## Myom1, Myomesin-1, Rattus norvegicus [A0A0G2K5P5]

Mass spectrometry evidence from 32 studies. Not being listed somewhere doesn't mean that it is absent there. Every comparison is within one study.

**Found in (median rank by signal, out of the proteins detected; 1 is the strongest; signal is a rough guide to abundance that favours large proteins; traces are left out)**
* right atrium | #44 of 5700 (1 study)
* left atrium | #46 of 5600 (1 study)
* right ventricle | #54 of 5300 (1 study)
* left ventricle | #65 of 5400 (1 study)
* heart left ventricle | #77 of 3300 (5 studies, 6 to 190)
* plantaris muscle | #46 of 1100 (1 study)
* skeletal muscle | #87 of 3400 (1 study)
* tibialis anterior muscle | #42 of 640 (1 study)
* heart | #95 of 3200 (10 studies, middle half 57 to 140)
* cardiomyocyte-neuron co-culture | #100 of 2500 (1 study)
* primitive heart tube | #200 of 7100 (1 study)
* atrial cardiomyocytes | #320 of 4400 (1 study)
* cochlea | #660 of 2000 (1 study)
* lung | #1800 of 7600 (2 studies, 1200 to 2300)
* biotube graft | #880 of 1600 (1 study)
* cardiomyocytes | #1900 of 4000 (3 studies, 60 to 2000)

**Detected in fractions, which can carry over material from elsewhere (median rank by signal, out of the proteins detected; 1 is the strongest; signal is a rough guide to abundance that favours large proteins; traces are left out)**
* right ventricle, mitochondria | #280 of 2500 (1 study)
* heart, mitochondria | #160 of 790 (1 study)

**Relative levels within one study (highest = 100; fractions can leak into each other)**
* skeletal muscle 100, kidney 12, lung 1

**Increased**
* after vs before heartbeat initiation at E10.0 — heart primordia of Wistar rat embryos at embryonic day 10.0 — 5.8x (n=3)
* 3 days of differentiation vs undifferentiated myoblasts — membrane-enriched fraction of rat L6 myoblast cell line differentiated into myotubes — 3.3x (n=3)
* 7-day myotubes vs undifferentiated myoblasts — membrane-enriched fraction of rat L6 myoblast cell line differentiated into myotubes — 14x (n=3)

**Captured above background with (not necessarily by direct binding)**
* biotinylated (+H2O2) vs non-activated (-H2O2) Cavβ2b-APEX2 pull-down — streptavidin pull-downs from adult rat cardiomyocytes expressing Cavβ2b-V5-APEX2, treated with biotin-phenol — quantified only in with H2O2 (n=3)

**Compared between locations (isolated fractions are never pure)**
* lung vs kidney — Rattus norvegicus — 10x lower (n=4)
* leg muscle vs kidney — Rattus norvegicus — 8.1x higher (n=4)